# Chlamydomonas reinhardtii AGO3 Argonaute-like protein___(1 of 2) K11593 - eukaryotic translation initiation factor 2C (ELF2C, AGO)

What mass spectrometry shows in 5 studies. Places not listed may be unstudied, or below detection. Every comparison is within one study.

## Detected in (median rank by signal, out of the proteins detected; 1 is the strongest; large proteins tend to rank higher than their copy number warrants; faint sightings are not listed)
cultured cells | #890 of 2800 (5 studies, 660 to 1200)

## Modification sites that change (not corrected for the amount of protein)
S1012 phosphorylation (CHLRE_16g689647v5): Chlamydomonas reinhardtii cells grown photoautotrophically in TP medium (strains CC-124, CC-125 and CC-4375 IFT46::YFP); high light for 24 h vs normal light: 1.6-fold lower (n=12)
S1020 phosphorylation (CHLRE_16g689647v5): Chlamydomonas reinhardtii cells grown photoautotrophically in TP medium (strains CC-124, CC-125 and CC-4375 IFT46::YFP); high light for 24 h vs normal light: 1.9-fold lower (n=12)